# Rattus norvegicus Frs2 Fibroblast growth factor receptor substrate 2 [A0A0G2JZZ5]

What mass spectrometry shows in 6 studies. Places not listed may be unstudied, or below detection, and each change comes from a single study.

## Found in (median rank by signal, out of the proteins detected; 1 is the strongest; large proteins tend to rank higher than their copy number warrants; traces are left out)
  hippocampus: rank 3800 of 8500 (2 studies, 1600 to 6000)
  cerebellum molecular layer: rank 3200 of 5100 (1 study)

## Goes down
  1 day of differentiation vs undifferentiated myoblasts, in membrane-enriched fraction of rat L6 myoblast cell line differentiated into myotubes: 1.4× (n=3)
  3 days of differentiation vs undifferentiated myoblasts, in membrane-enriched fraction of rat L6 myoblast cell line differentiated into myotubes: 1.7× (n=3)
  7-day myotubes vs undifferentiated myoblasts, in membrane-enriched fraction of rat L6 myoblast cell line differentiated into myotubes: 2.1× (n=3)

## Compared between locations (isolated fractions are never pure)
  nucleus vs total lysate, in Rattus norvegicus INS-1E cells: 6.5× higher (n=3)

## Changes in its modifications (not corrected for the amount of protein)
  S327 phosphorylation (D4A244): TPA vs untreated, in differentiated rat L6 myotubes: 4.7× higher (n=3)
  S327 phosphorylation (D4A244): hyperosmotic stress vs untreated, in differentiated rat L6 myotubes: 2.5× higher (n=3)
  S445 and/or S447 phosphorylation (D4A244): aripiprazole vs untreated, in differentiated rat L6 myotubes: quantified only in aripiprazole (n=4)